Zymomonas mobilis leuS (Leucine--tRNA ligase)

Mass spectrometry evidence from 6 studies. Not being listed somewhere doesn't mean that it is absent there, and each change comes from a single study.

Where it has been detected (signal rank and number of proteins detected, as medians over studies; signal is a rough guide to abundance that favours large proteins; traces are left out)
cultured cells  no. 110 of 1500 (6 studies, 89 to 170)

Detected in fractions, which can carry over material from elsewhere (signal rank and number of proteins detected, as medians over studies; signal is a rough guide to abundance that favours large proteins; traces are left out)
cultured cells, culture medium  no. 120 of 1200 (1 study)

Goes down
cellobiose-adapted growth vs glucose growth, in extracellular fraction (culture supernatant) of Zymomonas mobilis ZM4 expressing Caulobacter crescentus glycosyl hydrolase GH3: 2.2x (n=3)
sucrose-adapted growth vs glucose growth, in extracellular fraction (culture supernatant) of Zymomonas mobilis ZM4 expressing Caulobacter crescentus glycosyl hydrolase GH3: 1.8x (n=3)